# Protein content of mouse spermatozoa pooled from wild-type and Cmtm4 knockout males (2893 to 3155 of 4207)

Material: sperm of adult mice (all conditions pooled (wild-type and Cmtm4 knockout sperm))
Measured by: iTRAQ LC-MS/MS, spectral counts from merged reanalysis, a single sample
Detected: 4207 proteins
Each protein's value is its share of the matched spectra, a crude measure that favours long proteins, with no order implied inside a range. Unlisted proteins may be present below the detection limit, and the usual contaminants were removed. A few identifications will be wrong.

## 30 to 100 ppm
gene_name,accession,protein_name
A0AAQ4VMQ6,A0AAQ4VMQ6,Cyclic nucleotide-binding domain-containing protein
Acin1,Q9JIX8,Apoptotic chromatin condensation inducer in the nucleus
Acot8,P58137,Acyl-coenzyme A thioesterase 8
Acsbg1,Q99PU5,Long-chain-fatty-acid--CoA ligase ACSBG1
Acss2,Q9QXG4,"Acetyl-coenzyme A synthetase, cytoplasmic"
Adck1,Q9D0L4,AarF domain-containing protein kinase 1
Adprh,P54923,ADP-ribosylhydrolase ARH1
Adsl,P54822,Adenylosuccinate lyase
Agpat1,O35083,1-acyl-sn-glycerol-3-phosphate acyltransferase alpha
Allc,Q9JHX6,Probable inactive allantoicase
Alox12,P39655,Polyunsaturated fatty acid lipoxygenase ALOX12
Amacr,O09174,Alpha-methylacyl-CoA racemase
Amz2,Q400C8,Archaemetzincin-2
Anxa9,Q9JHQ0,Annexin A9
App,P12023,Amyloid-beta precursor protein
Appl1,Q8K3H0,DCC-interacting protein 13-alpha
Arfgap1,Q9EPJ9,ADP-ribosylation factor GTPase-activating protein 1
Arfgef2,A2A5R2,Brefeldin A-inhibited guanine nucleotide-exchange protein 2
Arhgef40,Q3UPH7,Rho guanine nucleotide exchange factor 40
Armc8,Q9DBR3,Armadillo repeat-containing protein 8
Armh1,E9Q963,Armadillo-like helical domain containing 1
Arpc5,Q9CPW4,Actin-related protein 2/3 complex subunit 5
Arpc5l,Q9D898,Actin-related protein 2/3 complex subunit 5-like protein
Atg3,Q9CPX6,Ubiquitin-like-conjugating enzyme ATG3
Atpaf2,Q91YY4,ATP synthase mitochondrial F1 complex assembly factor 2
Bckdk,O55028,Branched-chain alpha-ketoacid dehydrogenase kinase
Best1,O88870,Bestrophin-1
Cabcoco1,Q8CDT7,Ciliary-associated calcium-binding coiled-coil protein 1
Camk2g,Q923T9,Calcium/calmodulin-dependent protein kinase type II subunit gamma
Cap2,Q9CYT6,Adenylyl cyclase-associated protein 2
Caprin1,Q60865,Caprin-1
Carhsp1,Q9CR86,Calcium-regulated heat stable protein 1
Cars1,Q9ER72,"Cysteine--tRNA ligase, cytoplasmic"
Casd1,Q7TN73,N-acetylneuraminate (7)9-O-acetyltransferase
Casp6,O08738,Caspase-6
Ccdc166,S4R181,Coiled-coil domain containing 166
Cd36,Q08857,Platelet glycoprotein 4
Cd55b,Q61476,Complement decay-accelerating factor transmembrane isoform
Cdh3,P10287,Cadherin-3
Cdo1,P60334,Cysteine dioxygenase type 1
Cds1,P98191,Phosphatidate cytidylyltransferase 1
Cds2,Q99L43,Phosphatidate cytidylyltransferase 2
Ces1e,Q64176,Carboxylesterase 1E
Cetn1,P41209,Centrin-1
Cfap92,A0A571BDQ7,Cilia and flagella associated protein 92
Chmp1a,Q921W0,Charged multivesicular body protein 1a
Chmp6,P0C0A3,Charged multivesicular body protein 6
Ciao1,Q99KN2,Probable cytosolic iron-sulfur protein assembly protein CIAO1
Clec16a,Q80U30,Protein CLEC16A
Clec2m,Q8C634,"C-type lectin domain family 2, member m"
Cltb,Q6IRU5,Clathrin light chain B
Cnp,P16330,"2',3'-cyclic-nucleotide 3'-phosphodiesterase"
Cnpy3,Q9DAU1,Protein canopy homolog 3
Coq8a,Q60936,"Atypical kinase COQ8A, mitochondrial"
Coro1c,Q9WUM4,Coronin-1C
Creg1,O88668,Protein CREG1
Csad,Q9DBE0,Cysteine sulfinic acid decarboxylase
Cspp1,B2RX88,Centrosome and spindle pole associated protein 1
Ctbp1,O88712,C-terminal-binding protein 1
Cyp2s1,Q9DBX6,Cytochrome P450 2S1
Cyp39a1,Q9JKJ9,24-hydroxycholesterol 7-alpha-hydroxylase
Cyrib,Q921M7,CYFIP-related Rac1 interactor B
Dctn4,Q8CBY8,Dynactin subunit 4
Ddx21,Q9JIK5,Nucleolar RNA helicase 2
Defb19,Q8K3I8,Beta-defensin 19
Defb41,Q30KP6,Beta-defensin 41
Defb47,Q30KN1,Beta-defensin 41
Dhtkd1,A2ATU0,2-oxoadipate dehydrogenase complex component E1
Dis3l2,Q8CI75,DIS3-like exonuclease 2
Dnajb2,Q9QYI5,DnaJ homolog subfamily B member 2
Dnajb3,O35723,DnaJ homolog subfamily B member 3
Dnajb4,Q9D832,DnaJ homolog subfamily B member 4
Dop1b,Q3UHQ6,Protein DOP1B
Dpt,Q9QZZ6,Dermatopontin
Echdc3,Q9D7J9,"Enoyl-CoA hydratase domain-containing protein 3, mitochondrial"
Edc4,Q3UJB9,Enhancer of mRNA-decapping protein 4
Elp2,Q91WG4,Elongator complex protein 2
Emc10,Q3TAS6,ER membrane protein complex subunit 10
Emd,O08579,Emerin
Enpp4,Q8BTJ4,Bis(5'-adenosyl)-triphosphatase enpp4
Erbin,Q80TH2,Erbin
Ewsr1,Q61545,RNA-binding protein EWS
Exoc2,Q9D4H1,Exocyst complex component 2
F11r,O88792,Junctional adhesion molecule A
Fam114a2,Q8VE88,Protein FAM114A2
Fam98b,Q80VD1,Protein FAM98B
Fam98c,E9PYD1,"Family with sequence similarity 98, member C"
Fbxw10,Q5SUS0,F-box/WD repeat-containing protein 10
Fibp,Q9JI19,Acidic fibroblast growth factor intracellular-binding protein
Fpgs,P48760,"Folylpolyglutamate synthase, mitochondrial"
Fut1,O09160,"Galactoside alpha-(1,2)-fucosyltransferase 1"
Fxr2,Q9WVR4,RNA-binding protein FXR2
G3bp1,P97855,Ras GTPase-activating protein-binding protein 1
Galnt11,Q921L8,Polypeptide N-acetylgalactosaminyltransferase 11
Gba1,P17439,Lysosomal acid glucosylceramidase
Gba2,Q69ZF3,Non-lysosomal glucosylceramidase
Ggt7,Q99JP7,Glutathione hydrolase 7
Glyctk,Q8QZY2,Glycerate kinase
Gm4847,Q3UK74,Flavin-containing monooxygenase
Gm50092,A0A3Q4EGK1,"Predicted gene, 50092"
Golph3,Q9CRA5,Golgi phosphoprotein 3
Gpc4,P51655,Glypican-4
Gripap1,Q8VD04,GRIP1-associated protein 1
Gtpbp2,Q3UJK4,GTP-binding protein 2
Guk1,Q64520,Guanylate kinase
H1-2,P15864,Histone H1.2
H1-6,Q07133,Histone H1t
H2ax,P27661,Histone H2AX
Hccs,P53702,Holocytochrome c-type synthase
Hdac1,O09106,Histone deacetylase 1
Hectd1,Q69ZR2,E3 ubiquitin-protein ligase HECTD1
Hnrnpll,Q921F4,Heterogeneous nuclear ribonucleoprotein L-like
Hspa14,Q99M31,Heat shock 70 kDa protein 14
Ift122,Q6NWV3,Intraflagellar transport protein 122 homolog
Ilf3,Q9Z1X4,Interleukin enhancer-binding factor 3
Kcnu1,O54982,Potassium channel subfamily U member 1
Klc2,O88448,Kinesin light chain 2
Ktn1,Q61595,Kinectin
Lgals3,P16110,Galectin-3
Lin7c,O88952,Protein lin-7 homolog C
Lman2l,P59481,VIP36-like protein
Lrrc51,Q9DAK8,Leucine-rich repeat-containing protein 51
Lrrc71,Q9D3W5,Leucine-rich repeat-containing protein 71
Lrrc8c,Q8R502,Volume-regulated anion channel subunit LRRC8C
Ly6k,Q9CWP4,Lymphocyte antigen 6K
Map1b,P14873,Microtubule-associated protein 1B
Mapre1,Q61166,Microtubule-associated protein RP/EB family member 1
Mff,Q6PCP5,Mitochondrial fission factor
Mfn2,Q80U63,Mitofusin-2
Mfrp,Q8K480,Membrane frizzled-related protein
Mfsd10,Q9D2V8,Major facilitator superfamily domain-containing protein 10
Mms19,Q9D071,MMS19 nucleotide excision repair protein homolog
Mocs1,Q5RKZ7,Molybdenum cofactor biosynthesis protein 1
Mpp1,P70290,55 kDa erythrocyte membrane protein
Mrpl18,Q9CQL5,Large ribosomal subunit protein uL18m
Mrpl2,Q9D773,Large ribosomal subunit protein uL2m
Mrpl24,Q9CQ06,Large ribosomal subunit protein uL24m
Mrpl38,Q8K2M0,Large ribosomal subunit protein mL38
Msmo1,Q9CRA4,Methylsterol monooxygenase 1
Mtco1,P00397,Cytochrome c oxidase subunit 1
Mvk,Q9R008,Mevalonate kinase
Myo1e,E9Q634,Unconventional myosin-Ie
Nae1,Q8VBW6,NEDD8-activating enzyme E1 regulatory subunit
Ndc1,Q8VCB1,Nucleoporin NDC1
Nsun2,Q1HFZ0,RNA cytosine C(5)-methyltransferase NSUN2
Nt5c,Q9JM14,"5'(3')-deoxyribonucleotidase, cytosolic type"
Nucks1,Q80XU3,Nuclear ubiquitous casein and cyclin-dependent kinase substrate 1
Nudt19,P11930,Acyl-coenzyme A diphosphatase NUDT19
Nudt5,Q9JKX6,ADP-sugar pyrophosphatase
Nup107,Q8BH74,Nuclear pore complex protein Nup107
Nup43,P59235,Nucleoporin Nup43
Orm1,Q60590,Alpha-1-acid glycoprotein 1
Osbpl7,A2A716,Oxysterol-binding protein
Ostm1,Q8BGT0,Osteopetrosis-associated transmembrane protein 1
Otub2,Q9CQX0,Ubiquitin thioesterase OTUB2
P4ha2,Q60716,Prolyl 4-hydroxylase subunit alpha-2
Pacs1,Q8K212,Phosphofurin acidic cluster sorting protein 1
Pcbd2,Q9CZL5,Pterin-4-alpha-carbinolamine dehydratase 2
Pcm1,Q9R0L6,Pericentriolar material 1 protein
Pdzd8,B9EJ80,PDZ domain-containing protein 8
Pex3,Q9QXY9,Peroxisomal biogenesis factor 3
Pex6,Q99LC9,Peroxisomal ATPase PEX6
Pfkfb2,P70265,"6-phosphofructo-2-kinase/fructose-2,6-bisphosphatase 2"
Pfkfb4,Q6DTY7,"6-phosphofructo-2-kinase/fructose-2,6-bisphosphatase 4"
Pip4p1,Q3TWL2,"Type 1 phosphatidylinositol 4,5-bisphosphate 4-phosphatase"
Pisd,Q8BSF4,"Phosphatidylserine decarboxylase proenzyme, mitochondrial"
Pnn,O35691,Pinin
Pnpt1,Q8K1R3,"Polyribonucleotide nucleotidyltransferase 1, mitochondrial"
Ppp1ca,P62137,Serine/threonine-protein phosphatase PP1-alpha catalytic subunit
Ppp1r14bl,Q14BX6,Protein phosphatase 1 regulatory subunit 14
Ppp2r2a,Q6P1F6,Serine/threonine-protein phosphatase 2A 55 kDa regulatory subunit B alpha isoform
Ppp3ca,P63328,Protein phosphatase 3 catalytic subunit alpha
Prelp,Q9JK53,Prolargin
Prkacb,P68181,cAMP-dependent protein kinase catalytic subunit beta
Prnp,P04925,Major prion protein
Prss40,A6H6T1,Serine protease 40
Psme3,P61290,Proteasome activator complex subunit 3
Psmf1,Q8BHL8,Proteasome inhibitor PI31 subunit
Pspc1,Q8R326,Paraspeckle component 1
Ptp4a2,O70274,Protein tyrosine phosphatase type IVA 2
Ptpn5,P54830,Tyrosine-protein phosphatase non-receptor type 5
Ptpn6,P29351,Tyrosine-protein phosphatase non-receptor type 6
Pttg1ip,Q8R143,Pituitary tumor-transforming gene 1 protein-interacting protein
Q8VE95,Q8VE95,UPF0598 protein C8orf82 homolog
Q91WE4,Q91WE4,UPF0729 protein C18orf32 homolog
Rab3gap1,Q80UJ7,Rab3 GTPase-activating protein catalytic subunit
Raly,Q64012,RNA-binding protein Raly
Rap2b,P61226,Ras-related protein Rap-2b
Rbm3,O89086,RNA-binding protein 3
Rbmxl1,Q91VM5,"RNA binding motif protein, X-linked-like-1"
Rce1,P57791,CAAX prenyl protease 2
Rcn3,Q8BH97,Reticulocalbin-3
Retreg3,Q9CQV4,Reticulophagy regulator 3
Retsat,Q64FW2,"All-trans-retinol 13,14-reductase"
Rhbdd2,Q8VEK2,Rhomboid domain-containing protein 2
Rnaset2b,C0HKG6,Ribonuclease T2-B
Rnf123,Q5XPI3,E3 ubiquitin-protein ligase RNF123
Rnf126,Q91YL2,E3 ubiquitin-protein ligase RNF126
Rpl37,Q9D823,Large ribosomal subunit protein eL37
Rpl38,Q9JJI8,Large ribosomal subunit protein eL38
Scyl1,Q9EQC5,N-terminal kinase-like protein
Sec24a,Q3U2P1,Protein transport protein Sec24A
Selenoo,Q9DBC0,"Protein adenylyltransferase SelO, mitochondrial"
Septin11,Q8C1B7,Septin-11
Set,Q9EQU5,Protein SET
Sf3b2,Q3UJB0,Splicing factor 3B subunit 2
Sfn,O70456,14-3-3 protein sigma
Skic3,F8VPK0,Superkiller complex protein 3
Slc25a16,Q8C0K5,Solute carrier family 25 member 16
Slc44a4,Q91VA1,Choline transporter-like protein 4
Slc47a2,Q3V050,Multidrug and toxin extrusion protein 2
Slc52a3,Q9D6X5,"Solute carrier family 52, riboflavin transporter, member 3"
Slc6a16,A0A1L1SR47,"Solute carrier family 6, member 16"
Slc8a2,Q8K596,Sodium/calcium exchanger 2
Slco4c1,Q8BGD4,Solute carrier organic anion transporter family member 4C1
Smad2,Q62432,Mothers against decapentaplegic homolog 2
Smchd1,Q6P5D8,Structural maintenance of chromosomes flexible hinge domain-containing protein 1
Smpdl3a,P70158,Cyclic GMP-AMP phosphodiesterase SMPDL3A
Smu1,Q3UKJ7,WD40 repeat-containing protein SMU1
Snapin,Q9Z266,SNARE-associated protein Snapin
Snrpa1,P57784,U2 small nuclear ribonucleoprotein A'
Snrpd1,P62315,Small nuclear ribonucleoprotein Sm D1
Spart,Q8R1X6,Spartin
Spata17,Q9D552,Spermatogenesis-associated protein 17
Spink11,Q09TK7,Serine protease inhibitor Kazal-type 11
Sppl2b,Q3TD49,Signal peptide peptidase-like 2B
Srsf3,P84104,Serine/arginine-rich splicing factor 3
Strn3,Q9ERG2,Striatin-3
Stx8,O88983,Syntaxin-8
Sult1a1,P52840,Sulfotransferase 1A1
Sun1,Q9D666,SUN domain-containing protein 1
Surf1,P09925,Surfeit locus protein 1
Tap2,P36371,Antigen peptide transporter 2
Tbc1d21,Q9D9D3,TBC1 domain family member 21
Tes,P47226,Testin
Tex26,Q0VB26,Testis-expressed protein 26
Thrap3,Q569Z6,Thyroid hormone receptor-associated protein 3
Thy1,P01831,Thy-1 membrane glycoprotein
Timm17b,Q9Z0V7,Mitochondrial import inner membrane translocase subunit Tim17-B
Timm8b,P62077,Mitochondrial import inner membrane translocase subunit Tim8 B
Tmc5,Q32NZ6,Transmembrane channel-like protein 5
Tmem11,Q8BK08,"Transmembrane protein 11, mitochondrial"
Tmem126a,Q9D8Y1,Transmembrane protein 126A
Tmem168,Q91VX9,Transmembrane protein 168
Tmem38b,Q9DAV9,Trimeric intracellular cation channel type B
Tns1,E9Q0S6,Tensin-1
Tomm5,B1AXP6,Mitochondrial import receptor subunit TOM5 homolog
Tor2a,Q8R1J9,Torsin-2A
Tpsb2,P21845,Tryptase beta-2
Trappc10,Q3TLI0,Trafficking protein particle complex subunit 10
Trappc13,Q3TIR1,Trafficking protein particle complex subunit 13
Trip11,B2RY51,Thyroid hormone receptor interactor 11
Trip12,G5E870,E3 ubiquitin-protein ligase TRIP12
Tubb3,Q9ERD7,Tubulin beta-3 chain
Tubb6,Q922F4,Tubulin beta-6 chain
Uap1l1,Q3TW96,UDP-N-acetylhexosamine pyrophosphorylase-like protein 1
Uba2,Q9Z1F9,SUMO-activating enzyme subunit 2
Ubac1,Q8VDI7,Ubiquitin-associated domain-containing protein 1
Ubac2,Q8R1K1,Ubiquitin-associated domain-containing protein 2
Vps13d,B1ART2,Vacuolar protein sorting 13D
Vps29,Q9QZ88,Vacuolar protein sorting-associated protein 29
Wdfy1,E9Q4P1,WD repeat and FYVE domain-containing protein 1
Wwp2,Q9DBH0,NEDD4-like E3 ubiquitin-protein ligase WWP2